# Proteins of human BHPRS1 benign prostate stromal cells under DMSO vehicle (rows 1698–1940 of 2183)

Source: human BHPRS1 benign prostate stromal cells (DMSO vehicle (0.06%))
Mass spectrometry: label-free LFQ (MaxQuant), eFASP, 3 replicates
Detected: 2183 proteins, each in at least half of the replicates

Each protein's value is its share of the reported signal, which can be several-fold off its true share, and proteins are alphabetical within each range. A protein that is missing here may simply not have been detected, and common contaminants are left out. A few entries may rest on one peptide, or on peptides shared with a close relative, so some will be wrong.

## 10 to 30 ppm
ABHD10 (Palmitoyl-protein thioesterase ABHD10, mitochondrial) [Q9NUJ1]; ACP2 (Lysosomal acid phosphatase) [P11117]; ADAM10 (Disintegrin and metalloproteinase domain-containing protein 10) [O14672]; ADAM9 (Disintegrin and metalloproteinase domain-containing protein 9) [Q13443]; ADPRS (ADP-ribosylhydrolase ARH3) [Q9NX46]; ADSL (Adenylosuccinate lyase) [P30566]; AGFG1 (Arf-GAP domain and FG repeat-containing protein 1) [P52594]; ALDH16A1 (Aldehyde dehydrogenase family 16 member A1) [Q8IZ83]; ALG5 (Dolichyl-phosphate beta-glucosyltransferase) [Q9Y673]; AP1S1 (AP-1 complex subunit sigma-1A) [P61966]; ARFGEF2 (Brefeldin A-inhibited guanine nucleotide-exchange protein 2) [Q9Y6D5]; ARL2 (ADP-ribosylation factor-like protein 2) [P36404]; ARMCX3 (Armadillo repeat-containing X-linked protein 3) [Q9UH62]; ATG7 (Ubiquitin-like modifier-activating enzyme ATG7) [O95352]; ATP13A1 (Endoplasmic reticulum transmembrane helix translocase) [Q9HD20]; ATP6V1F (V-type proton ATPase subunit F) [Q16864]; BCAT1 (Branched-chain-amino-acid aminotransferase, cytosolic) [P54687].
BIN1 (Myc box-dependent-interacting protein 1) [O00499]; BOP1 (Ribosome biogenesis protein BOP1) [Q14137]; BTF3 (Transcription factor BTF3) [P20290]; CAPG (Macrophage-capping protein) [P40121]; CARM1 (Histone-arginine methyltransferase CARM1) [Q86X55]; CBS (Cystathionine beta-synthase) [P35520]; CCDC6 (Coiled-coil domain-containing protein 6) [Q16204]; CDK5 (Cyclin-dependent kinase 5) [Q00535]; CDS2 (Phosphatidate cytidylyltransferase 2) [O95674]; CEBPB (CCAAT/enhancer-binding protein beta) [P17676]; CERT1 (Ceramide transfer protein) [Q9Y5P4]; CHID1 (Chitinase domain-containing protein 1) [Q9BWS9]; CHMP4A (Charged multivesicular body protein 4a) [Q9BY43]; CIAO1 (Probable cytosolic iron-sulfur protein assembly protein CIAO1) [O76071]; CIRBP (Cold-inducible RNA-binding protein) [Q14011]; CISD1 (CDGSH iron-sulfur domain-containing protein 1) [Q9NZ45]; CLPP (ATP-dependent Clp protease proteolytic subunit, mitochondrial) [Q16740].
CLUH (Clustered mitochondria protein homolog) [O75153]; CNOT1 (CCR4-NOT transcription complex subunit 1) [A5YKK6]; CNOT9 (CCR4-NOT transcription complex subunit 9) [Q92600]; CNTNAP1 (Contactin-associated protein 1) [P78357]; COA6 (Cytochrome c oxidase assembly factor 6 homolog) [Q5JTJ3]; COASY (Bifunctional coenzyme A synthase) [Q13057]; COL18A1 (Collagen alpha-1(XVIII) chain) [P39060]; COL5A1 (Collagen alpha-1(V) chain) [P20908]; COPG2 (Coatomer subunit gamma-2) [Q9UBF2]; COX7A2L (Cytochrome c oxidase subunit 7A2-like, mitochondrial) [O14548]; CPSF7 (Cleavage and polyadenylation specificity factor subunit 7) [Q8N684]; CSNK2A1 (Casein kinase II subunit alpha) [P68400]; CST3 (Cystatin-C) [P01034]; DCTN4 (Dynactin subunit 4) [Q9UJW0]; DCUN1D1 (DCN1-like protein 1) [Q96GG9]; DCXR (L-xylulose reductase) [Q7Z4W1]; DERA (Deoxyribose-phosphate aldolase) [Q9Y315].
DIS3 (Exosome complex exonuclease RRP44) [Q9Y2L1]; DNAJA3 (DnaJ homolog subfamily A member 3, mitochondrial) [Q96EY1]; DNASE2 (Deoxyribonuclease-2-alpha) [O00115]; DPP9 (Dipeptidyl peptidase 9) [Q86TI2]; DRAP1 (Dr1-associated corepressor) [Q14919]; DST (Dystonin) [Q03001]; ECE1 (Endothelin-converting enzyme 1) [P42892]; ECHDC1 (Ethylmalonyl-CoA decarboxylase) [Q9NTX5]; EIF2B2 (Translation initiation factor eIF2B subunit beta) [P49770]; EIF2B3 (Translation initiation factor eIF2B subunit gamma) [Q9NR50]; EIF2B4 (Translation initiation factor eIF2B subunit delta) [Q9UI10]; ELP1 (Elongator complex protein 1) [O95163]; EML4 (Echinoderm microtubule-associated protein-like 4) [Q9HC35]; EPS15 (Epidermal growth factor receptor substrate 15) [P42566]; ESYT2 (Extended synaptotagmin-2) [A0FGR8]; EXOC2 (Exocyst complex component 2) [Q96KP1]; EXOC4 (Exocyst complex component 4) [Q96A65].
EXOSC2 (Exosome complex component RRP4) [Q13868]; EXOSC6 (Exosome complex component MTR3) [Q5RKV6]; FAH (Fumarylacetoacetase) [P16930]; FGF2 (Fibroblast growth factor 2) [P09038]; FXR2 (RNA-binding protein FXR2) [P51116]; GAA (Lysosomal alpha-glucosidase) [P10253]; GALNS (N-acetylgalactosamine-6-sulfatase) [P34059]; GAR1 (H/ACA ribonucleoprotein complex subunit 1) [Q9NY12]; GEMIN5 (Gem-associated protein 5) [Q8TEQ6]; GGH (Gamma-glutamyl hydrolase) [Q92820]; GMPPA (Mannose-1-phosphate guanylyltransferase regulatory subunit alpha) [Q96IJ6]; GOLGA2 (Golgin subfamily A member 2) [Q08379]; GOLGA3 (Golgin subfamily A member 3) [Q08378]; GOLGB1 (Golgin subfamily B member 1) [Q14789]; GPRC5A (Retinoic acid-induced protein 3) [Q8NFJ5]; GPSM1 (G-protein-signaling modulator 1) [Q86YR5]; GRWD1 (Glutamate-rich WD repeat-containing protein 1) [Q9BQ67].
GSTM2 (Glutathione S-transferase Mu 2) [P28161]; GTF2F1 (General transcription factor IIF subunit 1) [P35269]; HDAC1 (Histone deacetylase 1) [Q13547]; HEATR1 (HEAT repeat-containing protein 1) [Q9H583]; HIBCH (3-hydroxyisobutyryl-CoA hydrolase, mitochondrial) [Q6NVY1]; HSPA14 (Heat shock 70 kDa protein 14) [Q0VDF9]; HSPBP1 (Hsp70-binding protein 1) [Q9NZL4]; IDH2 (Isocitrate dehydrogenase [NADP], mitochondrial) [P48735]; INF2 (Inverted formin-2) [Q27J81]; IPO8 (Importin-8) [O15397]; IRF2BPL (Probable E3 ubiquitin-protein ligase IRF2BPL) [Q9H1B7]; ITGA3 (Integrin alpha-3) [P26006]; JAK1 (Tyrosine-protein kinase JAK1) [P23458]; KPNA2 (Importin subunit alpha-1) [P52292]; KPNA6 (Importin subunit alpha-7) [O60684]; LMF2 (Lipase maturation factor 2) [Q9BU23]; LUC7L3 (Luc7-like protein 3) [O95232].
LYAR (Cell growth-regulating nucleolar protein) [Q9NX58]; LZTFL1 (Leucine zipper transcription factor-like protein 1) [Q9NQ48]; MAGED1 (Melanoma-associated antigen D1) [Q9Y5V3]; ME2 (NAD-dependent malic enzyme, mitochondrial) [P23368]; MEAK7 (MTOR-associated protein MEAK7) [Q6P9B6]; METAP2 (Methionine aminopeptidase 2) [P50579]; MIA3 (Transport and Golgi organization protein 1 homolog) [Q5JRA6]; MIX23 (Protein MIX23) [Q4VC31]; MMS19 (MMS19 nucleotide excision repair protein homolog) [Q96T76]; MPST (3-mercaptopyruvate sulfurtransferase) [P25325]; MRE11 (Double-strand break repair protein MRE11) [P49959]; MRPL1 (Large ribosomal subunit protein uL1m) [Q9BYD6]; MRPL45 (Large ribosomal subunit protein mL45) [Q9BRJ2]; MRPL53 (Large ribosomal subunit protein mL53) [Q96EL3]; MRPL58 (Large ribosomal subunit protein mL62) [Q14197]; MRPS11 (Small ribosomal subunit protein uS11m) [P82912]; MRPS2 (Small ribosomal subunit protein uS2m) [Q9Y399].
MRPS23 (Small ribosomal subunit protein mS23) [Q9Y3D9]; MRPS7 (Small ribosomal subunit protein uS7m) [Q9Y2R9]; MRPS9 (Small ribosomal subunit protein uS9m) [P82933]; MSH2 (DNA mismatch repair protein Msh2) [P43246]; MTREX (Exosome RNA helicase MTR4) [P42285]; MTX2 (Metaxin-2) [O75431]; MYO1B (Unconventional myosin-Ib) [O43795]; NDRG3 (Protein NDRG3) [Q9UGV2]; NDUFA2 (NADH dehydrogenase [ubiquinone] 1 alpha subcomplex subunit 2) [O43678]; NDUFB8 (NADH dehydrogenase [ubiquinone] 1 beta subcomplex subunit 8, mitochondrial) [O95169]; NDUFC2 (NADH dehydrogenase [ubiquinone] 1 subunit C2) [O95298]; NDUFS8 (NADH dehydrogenase [ubiquinone] iron-sulfur protein 8, mitochondrial) [O00217]; NEK9 (Serine/threonine-protein kinase Nek9) [Q8TD19]; NEXN (Nexilin) [Q0ZGT2]; NLN (Neurolysin, mitochondrial) [Q9BYT8]; NPTN (Neuroplastin) [Q9Y639]; NTMT1 (N-terminal Xaa-Pro-Lys N-methyltransferase 1) [Q9BV86].
NUBP1 (Cytosolic Fe-S cluster assembly factor NUBP1) [P53384]; NUP133 (Nuclear pore complex protein Nup133) [Q8WUM0]; NUP153 (Nuclear pore complex protein Nup153) [P49790]; NUP205 (Nuclear pore complex protein Nup205) [Q92621]; NUP35 (Nucleoporin NUP35) [Q8NFH5]; NUP88 (Nuclear pore complex protein Nup88) [Q99567]; NXN (Nucleoredoxin) [Q6DKJ4]; OGFR (Opioid growth factor receptor) [Q9NZT2]; OSBPL8 (Oxysterol-binding protein-related protein 8) [Q9BZF1]; OXA1L (Mitochondrial inner membrane protein OXA1L) [Q15070]; PALS2 (Protein PALS2) [Q9NZW5]; PC (Pyruvate carboxylase, mitochondrial) [P11498]; PCID2 (PCI domain-containing protein 2) [Q5JVF3]; PDCD11 (Protein RRP5 homolog) [Q14690]; PDCL3 (Phosducin-like protein 3) [Q9H2J4]; PEF1 (Peflin) [Q9UBV8]; PELO (Protein pelota homolog) [Q9BRX2].
PIP4K2C (Phosphatidylinositol 5-phosphate 4-kinase type-2 gamma) [Q8TBX8]; PLCG1 (1-phosphatidylinositol 4,5-bisphosphate phosphodiesterase gamma-1) [P19174]; PML (Protein PML) [P29590]; PMM2 (Phosphomannomutase 2) [O15305]; PMVK (Phosphomevalonate kinase) [Q15126]; PNN (Pinin) [Q9H307]; POLR2B (DNA-directed RNA polymerase II subunit RPB2) [P30876]; PPIL3 (Peptidyl-prolyl cis-trans isomerase-like 3) [Q9H2H8]; PPP1R18 (Phostensin) [Q6NYC8]; PRKACA (cAMP-dependent protein kinase catalytic subunit alpha) [P17612]; PRPF4 (U4/U6 small nuclear ribonucleoprotein Prp4) [O43172]; PRPF40A (Pre-mRNA-processing factor 40 homolog A) [O75400]; PRPSAP2 (Phosphoribosyl pyrophosphate synthase-associated protein 2) [O60256]; PSMB10 (Proteasome subunit beta type-10) [P40306]; PURA (Transcriptional activator protein Pur-alpha) [Q00577]; PXDN (Peroxidasin homolog) [Q92626]; PYCR1 (Pyrroline-5-carboxylate reductase 1, mitochondrial) [P32322].
QTRT1 (Queuine tRNA-ribosyltransferase catalytic subunit 1) [Q9BXR0]; RAB23 (Ras-related protein Rab-23) [Q9ULC3]; RAB3GAP1 (Rab3 GTPase-activating protein catalytic subunit) [Q15042]; RAB3GAP2 (Rab3 GTPase-activating protein non-catalytic subunit) [Q9H2M9]; RAB5B (Ras-related protein Rab-5B) [P61020]; RAB8B (Ras-related protein Rab-8B) [Q92930]; RABEP2 (Rab GTPase-binding effector protein 2) [Q9H5N1]; RAP2B (Ras-related protein Rap-2b) [P61225]; RAVER1 (Ribonucleoprotein PTB-binding 1) [Q8IY67]; RBFOX2 (RNA binding protein fox-1 homolog 2) [O43251]; RBM28 (RNA-binding protein 28) [Q9NW13]; RDH10 (Retinol dehydrogenase 10) [Q8IZV5]; RELA (Transcription factor p65) [Q04206]; RETSAT (All-trans-retinol 13,14-reductase) [Q6NUM9]; RIC8A (Chaperone Ric-8A) [Q9NPQ8]; RIDA (2-iminobutanoate/2-iminopropanoate deaminase) [P52758]; ROCK2 (Rho-associated protein kinase 2) [O75116].
RPS6KA3 (Ribosomal protein S6 kinase alpha-3) [P51812]; RRAGC (Ras-related GTP-binding protein C) [Q9HB90]; RRS1 (Ribosome biogenesis regulatory protein homolog) [Q15050]; RTF2 (Replication termination factor 2) [Q9BY42]; RUFY1 (RUN and FYVE domain-containing protein 1) [Q96T51]; SCAMP2 (Secretory carrier-associated membrane protein 2) [O15127]; SCO2 (Protein SCO2 homolog, mitochondrial) [O43819]; SCYL1 (N-terminal kinase-like protein) [Q96KG9]; SEC16A (Protein transport protein Sec16A) [O15027]; SEPHS1 (Selenide, water dikinase 1) [P49903]; SERINC1 (Serine incorporator 1) [Q9NRX5]; SERPINB8 (Serpin B8) [P50452]; SF3B5 (Splicing factor 3B subunit 5) [Q9BWJ5]; SHMT1 (Serine hydroxymethyltransferase, cytosolic) [P34896]; SKIC3 (Superkiller complex protein 3) [Q6PGP7]; SLC25A12 (Electrogenic aspartate/glutamate antiporter SLC25A12, mitochondrial) [O75746]; SLC2A1 (Solute carrier family 2, facilitated glucose transporter member 1) [P11166].
SLC44A2 (Choline transporter-like protein 2) [Q8IWA5]; SMC2 (Structural maintenance of chromosomes protein 2) [O95347]; SNCA (Alpha-synuclein) [P37840]; SON (Protein SON) [P18583]; SP100 (Nuclear autoantigen Sp-100) [P23497]; SPAG9 (C-Jun-amino-terminal kinase-interacting protein 4) [O60271]; SRSF4 (Serine/arginine-rich splicing factor 4) [Q08170]; SUMO1 (Small ubiquitin-related modifier 1) [P63165]; TAP1 (Antigen peptide transporter 1) [Q03518]; TBCD (Tubulin-specific chaperone D) [Q9BTW9]; TBL1XR1 (F-box-like/WD repeat-containing protein TBL1XR1) [Q9BZK7]; TBL2 (Transducin beta-like protein 2) [Q9Y4P3]; TBL3 (Transducin beta-like protein 3) [Q12788]; TCEAL3 (Transcription elongation factor A protein-like 3) [Q969E4]; TGFBI (Transforming growth factor-beta-induced protein ig-h3) [Q15582]; THOC1 (THO complex subunit 1) [Q96FV9]; THUMPD1 (THUMP domain-containing protein 1) [Q9NXG2].
THYN1 (Thymocyte nuclear protein 1) [Q9P016]; TIGAR (Fructose-2,6-bisphosphatase TIGAR) [Q9NQ88]; TIMM8B (Mitochondrial import inner membrane translocase subunit Tim8 B) [Q9Y5J9]; TIMM9 (Mitochondrial import inner membrane translocase subunit Tim9) [Q9Y5J7]; TKFC (Triokinase/FMN cyclase) [Q3LXA3]; TMED5 (Transmembrane emp24 domain-containing protein 5) [Q9Y3A6]; TMEM106B (Transmembrane protein 106B) [Q9NUM4]; TOLLIP (Toll-interacting protein) [Q9H0E2]; TPBG (Trophoblast glycoprotein) [Q13641]; TRA2A (Transformer-2 protein homolog alpha) [Q13595]; TRIP12 (E3 ubiquitin-protein ligase TRIP12) [Q14669]; TSPAN10 (Tetraspanin-10) [Q9H1Z9]; TSR1 (Pre-rRNA-processing protein TSR1 homolog) [Q2NL82]; U2SURP (U2 snRNP-associated SURP motif-containing protein) [O15042]; UFD1 (Ubiquitin recognition factor in ER-associated degradation protein 1) [Q92890]; UQCC2 (Ubiquinol-cytochrome c reductase complex assembly factor 2) [Q9BRT2]; VTA1 (Vacuolar protein sorting-associated protein VTA1 homolog) [Q9NP79].
WDFY1 (WD repeat and FYVE domain-containing protein 1) [Q8IWB7]; WFS1 (Wolframin) [O76024]; XPO5 (Exportin-5) [Q9HAV4]; YME1L1 (ATP-dependent zinc metalloprotease YME1L1) [Q96TA2]; YTHDF2 (YTH domain-containing family protein 2) [Q9Y5A9].